# Macaca mulatta GNAO1, Guanine nucleotide-binding protein G(o) subunit alpha

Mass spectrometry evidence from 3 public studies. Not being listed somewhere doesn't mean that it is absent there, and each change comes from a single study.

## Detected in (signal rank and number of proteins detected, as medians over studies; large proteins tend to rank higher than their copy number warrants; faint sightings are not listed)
* hippocampus	rank 37 of 5800 (1 study)
* frontal pole	rank 39 of 6000 (1 study)
* superior temporal gyrus	rank 39 of 6000 (1 study)
* supramarginal gyrus	rank 41 of 6200 (1 study)
* entorhinal cortex	rank 23 of 1300 (1 study)
* dorsolateral prefrontal cortex	rank 22 of 1100 (1 study)
* hypothalamus	rank 57 of 6100 (1 study)
* primary visual cortex	rank 36 of 1200 (1 study)
* pituitary gland	rank 340 of 7200 (1 study)
* cecum	rank 1200 of 6500 (1 study)
* ileocecum	rank 1100 of 5300 (1 study)
* adrenal gland	rank 1700 of 7100 (1 study)
* stomach	rank 2100 of 6600 (1 study)
* duodenum	rank 2300 of 5900 (1 study)
* aortic arch	rank 2200 of 4800 (1 study)
* fallopian tube	rank 2700 of 6400 (1 study)
* uterus	rank 3000 of 4800 (1 study)
* kidney	rank 3800 of 5900 (1 study)

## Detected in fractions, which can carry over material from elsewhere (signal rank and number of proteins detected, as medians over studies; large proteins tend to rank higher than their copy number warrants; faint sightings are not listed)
* prefrontal cortex, heat-stable fraction	rank 330 of 1200 (1 study)